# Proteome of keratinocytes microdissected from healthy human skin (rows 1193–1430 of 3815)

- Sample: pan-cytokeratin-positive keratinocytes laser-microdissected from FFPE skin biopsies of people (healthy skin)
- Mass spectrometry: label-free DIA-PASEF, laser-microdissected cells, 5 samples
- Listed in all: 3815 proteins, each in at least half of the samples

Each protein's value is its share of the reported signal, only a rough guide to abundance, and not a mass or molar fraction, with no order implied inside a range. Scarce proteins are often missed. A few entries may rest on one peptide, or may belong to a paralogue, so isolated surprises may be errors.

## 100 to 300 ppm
gene name	protein
EPHX2	Bifunctional epoxide hydrolase 2
GCN1	Stalled ribosome sensor GCN1
GPX1	Glutathione peroxidase 1
MINK1	Misshapen-like kinase 1
NDUFV2	NADH dehydrogenase [ubiquinone] flavoprotein 2, mitochondrial
SUN1	SUN domain-containing protein 1
UBTF	Nucleolar transcription factor 1
VDAC3	Non-selective voltage-gated ion channel VDAC3

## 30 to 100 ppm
symbol	description
A2M	Alpha-2-macroglobulin
ACTN2	Alpha-actinin-2
AGO1	Protein argonaute-1
AIFM1	Apoptosis-inducing factor 1, mitochondrial
AKR7A2	Aflatoxin B1 aldehyde reductase member 2
ALDH6A1	Methylmalonate-semialdehyde/malonate-semialdehyde dehydrogenase [acylating], mitochondrial
ANAPC5	Anaphase-promoting complex subunit 5
ANXA3	Annexin A3
AP1G1	AP-1 complex subunit gamma-1
AP2A1	AP-2 complex subunit alpha-1
AP2A2	AP-2 complex subunit alpha-2
APOA2	Apolipoprotein A-II
ARCN1	Coatomer subunit delta
ARFIP1	Arfaptin-1
ARGLU1	Arginine and glutamate-rich protein 1
ARL8A	ADP-ribosylation factor-like protein 8A
ARMC6	Armadillo repeat containing 6
ATAD3A	ATPase family AAA domain-containing protein 3A
ATL3	Atlastin-3
ATP5PF	ATP synthase peripheral stalk subunit F6, mitochondrial
ATP6V1H	V-type proton ATPase subunit H
ATXN2L	Ataxin-2-like protein
BAG6	Large proline-rich protein BAG6
BRIX1	Ribosome biogenesis protein BRX1 homolog
BZW1	eIF5-mimic protein 2
C6orf132	Uncharacterized protein C6orf132
CAPNS1	Calpain small subunit 1
CASP1	Caspase-1
CBR4	3-oxoacyl-[acyl-carrier-protein] reductase
CBX3	Chromobox protein homolog 3
CCDC9	Coiled-coil domain-containing protein 9
CCDC90B	Coiled-coil domain-containing protein 90B, mitochondrial
CD59	CD59 glycoprotein
CHN1	N-chimaerin
CLIC3	Chloride intracellular channel protein 3
CLIP1	CAP-Gly domain-containing linker protein 1
COMMD2	COMM domain-containing protein 2
CORO1A	Coronin-1A
COX7A2	Cytochrome c oxidase subunit 7A2, mitochondrial
CRK	Adapter molecule crk
CRKL	Crk-like protein
CTSB	Cathepsin B
DAD1	Dolichyl-diphosphooligosaccharide--protein glycosyltransferase subunit DAD1
DAPL1	Death-associated protein-like 1
DBNL	Drebrin-like protein
DBT	Lipoamide acyltransferase component of branched-chain alpha-keto acid dehydrogenase complex, mitochondrial
DCTN1	Dynactin subunit 1
DDAH1	N(G),N(G)-dimethylarginine dimethylaminohydrolase 1
DDRGK1	DDRGK domain-containing protein 1
DDX23	Probable ATP-dependent RNA helicase DDX23
DDX42	ATP-dependent RNA helicase DDX42
DERA	Deoxyribose-phosphate aldolase
DNPEP	Aspartyl aminopeptidase
DPYSL2	Dihydropyrimidinase-related protein 2
EFHD2	EF-hand domain-containing protein D2
EHD1	EH domain-containing protein 1
EIF2S2	Eukaryotic translation initiation factor 2 subunit 2
EIF3G	Eukaryotic translation initiation factor 3 subunit G
EIF3J	Eukaryotic translation initiation factor 3 subunit J
EML4	Echinoderm microtubule-associated protein-like 4
ENDOD1	Endonuclease domain-containing 1 protein
EPB41L1	Band 4.1-like protein 1
ERH	Enhancer of rudimentary homolog
ERMP1	Endoplasmic reticulum metallopeptidase 1
ESRP1	Epithelial splicing regulatory protein 1
ESYT1	Extended synaptotagmin-1
ETF1	Eukaryotic peptide chain release factor subunit 1
FAM162A	Protein FAM162A
FAM83G	Protein FAM83G
FGB	Fibrinogen beta chain
FKBP2	Peptidyl-prolyl cis-trans isomerase FKBP2
FLG2	Filaggrin-2
FLOT1	Flotillin-1
FOXK1	Forkhead box protein K1
G6PD	Glucose-6-phosphate 1-dehydrogenase
GBE1	1,4-alpha-glucan-branching enzyme
GDPD2	Glycerophosphoinositol inositolphosphodiesterase GDPD2
GH1/GH2/CSH1/…	Somatotropin
GLS	Glutaminase kidney isoform, mitochondrial
GNAI2	Guanine nucleotide-binding protein G(i) subunit alpha-2
GNAS	Guanine nucleotide-binding protein G(s) subunit alpha isoforms short
GOLGA3	Golgin subfamily A member 3
GOLGA4	Golgin subfamily A member 4
GOT1	Aspartate aminotransferase, cytoplasmic
GPS1	COP9 signalosome complex subunit 1
GSR	Glutathione reductase, mitochondrial
GSTA4	Glutathione S-transferase A4
H6PD	GDH/6PGL endoplasmic bifunctional protein
HAGH	Hydroxyacylglutathione hydrolase, mitochondrial
HLA-DRB1	HLA class II histocompatibility antigen, DRB1 beta chain
HSPA4	Heat shock 70 kDa protein 4
IARS2	Isoleucine--tRNA ligase, mitochondrial
IDH3A	Isocitrate dehydrogenase [NAD] subunit alpha, mitochondrial
IDH3B	Isocitrate dehydrogenase [NAD] subunit beta, mitochondrial
IFIT1	Antiviral innate immune response effector IFIT1
IGHA1	Immunoglobulin heavy constant alpha 1
IMUP	Immortalization up-regulated protein
IPO7	Importin-7
IPO9	Importin-9
KARS1	Lysine--tRNA ligase
KPNA3	Importin subunit alpha-4
KRT13	Keratin 13
KRT7	Keratin, type II cytoskeletal 7
KRT78	Keratin, type II cytoskeletal 78
KRT9	Keratin, type I cytoskeletal 9
LAMTOR1	Ragulator complex protein LAMTOR1
LAMTOR3	Ragulator complex protein LAMTOR3
LDHAL6B	L-lactate dehydrogenase A-like 6B
LGALS1	Galectin-1
LMAN1	Protein ERGIC-53
LONP1	Lon protease homolog, mitochondrial
LSS	Lanosterol synthase
LUM	Lumican
MAGT1	Dolichyl-diphosphooligosaccharide--protein glycosyltransferase subunit MAGT1
MAN2C1	Alpha-mannosidase 2C1
MAOA	Amine oxidase [flavin-containing] A
MAPK3	Mitogen-activated protein kinase 3
MBD2	Methyl-CpG-binding domain protein 2
MCM3	DNA replication licensing factor MCM3
MCM4	DNA replication licensing factor MCM4
MCM6	DNA replication licensing factor MCM6
ME2	NAD-dependent malic enzyme, mitochondrial
MTA2	Metastasis-associated protein MTA2
MTDH	Protein LYRIC
MYBBP1A	Myb-binding protein 1A
NAA15	N-alpha-acetyltransferase 15, NatA auxiliary subunit
NACA4P	Putative nascent polypeptide-associated complex subunit alpha-like protein
NARS1	Asparagine--tRNA ligase, cytoplasmic
NAXE	NAD(P)H-hydrate epimerase
NCLN	BOS complex subunit NCLN
NDUFB10	NADH dehydrogenase [ubiquinone] 1 beta subcomplex subunit 10
NDUFB6	NADH dehydrogenase [ubiquinone] 1 beta subcomplex subunit 6
NDUFS4	NADH dehydrogenase [ubiquinone] iron-sulfur protein 4, mitochondrial
NOP2	28S rRNA (cytosine(4447)-C(5))-methyltransferase
NRM	Nurim
NUCB1	Nucleobindin-1
NUDT21	Cleavage and polyadenylation specificity factor subunit 5
NUDT5	ADP-sugar pyrophosphatase
OGN	Mimecan
OPA1	Dynamin-like GTPase OPA1, mitochondrial
OXA1L	Mitochondrial inner membrane protein OXA1L
OXCT1	Succinyl-CoA:3-ketoacid coenzyme A transferase 1, mitochondrial
PCK2	Phosphoenolpyruvate carboxykinase [GTP], mitochondrial
PDIA5	Protein disulfide-isomerase A5
PDIA6	Protein disulfide-isomerase A6
PEPD	Xaa-Pro dipeptidase
PERP	p53 apoptosis effector related to PMP-22
PGM3	Phosphoacetylglucosamine mutase
PKLR	Pyruvate kinase PKLR
POLR1D	DNA-directed RNA polymerases I and III subunit RPAC2
POLR2E	DNA-directed RNA polymerases I, II, and III subunit RPABC1
PRKACA	cAMP-dependent protein kinase catalytic subunit alpha
PRPF6	Pre-mRNA-processing factor 6
PRPSAP1	Phosphoribosyl pyrophosphate synthase-associated protein 1
PSAP	Prosaposin
PSMB10	Proteasome subunit beta type-10
PSMB5	Proteasome subunit beta type-5
PSMD12	26S proteasome non-ATPase regulatory subunit 12
PTBP2	Polypyrimidine tract-binding protein 2
PTPA	Serine/threonine-protein phosphatase 2A activator
QKI	KH domain-containing RNA-binding protein QKI
RAB27B	Ras-related protein Rab-27B
RAB5A	Ras-related protein Rab-5A
RAD50	DNA repair protein RAD50
RAP2C	Ras-related protein Rap-2c
RBM22	Pre-mRNA-splicing factor RBM22
RBM4B/RBM4	RNA-binding protein 4B
RCC1	Regulator of chromosome condensation
RECQL	ATP-dependent DNA helicase Q1
RELA	Transcription factor p65
RMND5B	Required for meiotic nuclear division 5 homolog B
RPA2	Replication protein A 32 kDa subunit
RPN2	Dolichyl-diphosphooligosaccharide--protein glycosyltransferase subunit 2
RPS15	Small ribosomal subunit protein uS19
RPS24	Small ribosomal subunit protein eS24
RPS27	Small ribosomal subunit protein eS27
RTN3	Reticulon-3
RTRAF	RNA transcription, translation and transport factor protein
SAMHD1	Deoxynucleoside triphosphate triphosphohydrolase SAMHD1
SCRIB	Protein scribble homolog
SDHB	Succinate dehydrogenase [ubiquinone] iron-sulfur subunit, mitochondrial
SEC11A	Signal peptidase complex catalytic subunit SEC11A
SEC24C	Protein transport protein Sec24C
SERPINB2	Plasminogen activator inhibitor 2
SKIC8	Superkiller complex protein 8
SKP1	S-phase kinase-associated protein 1
SLC25A11	Mitochondrial 2-oxoglutarate/malate carrier protein
SLC25A12	Electrogenic aspartate/glutamate antiporter SLC25A12, mitochondrial
SLC25A13	Electrogenic aspartate/glutamate antiporter SLC25A13, mitochondrial
SMARCC2	SWI/SNF complex subunit SMARCC2
SMARCD2	SWI/SNF-related matrix-associated actin-dependent regulator of chromatin subfamily D member 2
SMC3	Structural maintenance of chromosomes protein 3
SMU1	WD40 repeat-containing protein SMU1
SNRPA	U1 small nuclear ribonucleoprotein A
SNRPE	Small nuclear ribonucleoprotein E
SNX2	Sorting nexin-2
SPTLC1	Serine palmitoyltransferase 1
SQOR	Sulfide:quinone oxidoreductase, mitochondrial
SSR4	Translocon-associated protein subunit delta
STARD10	START domain-containing protein 10
SUCLA2	Succinate--CoA ligase [ADP-forming] subunit beta, mitochondrial
SUCLG2	Succinate--CoA ligase [GDP-forming] subunit beta, mitochondrial
TAOK1	Serine/threonine-protein kinase TAO1
TAP1	Antigen peptide transporter 1
TAP2	Antigen peptide transporter 2
TARS1	Threonine--tRNA ligase 1, cytoplasmic
TAX1BP3	Tax1-binding protein 3
TBCC	Tubulin-specific chaperone C
TCERG1	Transcription elongation regulator 1
TES	Testin
TFAM	Transcription factor A, mitochondrial
TFAP2A	Transcription factor AP-2-alpha
TIMM9	Mitochondrial import inner membrane translocase subunit Tim9
TKFC	Triokinase/FMN cyclase
TMEM19	Transmembrane protein 19
TMX4	Thioredoxin-related transmembrane protein 4
TOMM70	Mitochondrial import receptor subunit TOM70
TPP2	Tripeptidyl-peptidase 2
TRIR	Telomerase RNA component interacting RNase
TSG101	Tumor susceptibility gene 101 protein
TUBG1/TUBG2	Tubulin gamma-1 chain
UFM1	Ubiquitin-fold modifier 1
UQCR10	Cytochrome b-c1 complex subunit 9
USP39	Ubiquitin carboxyl-terminal hydrolase 39
VAMP3	Vesicle-associated membrane protein 3
VAPB	Vesicle-associated membrane protein-associated protein B/C
VPS25	Vacuolar protein-sorting-associated protein 25
WDR77	Methylosome protein WDR77
XPO7	Exportin-7
ZNF385A	Zinc finger protein 385A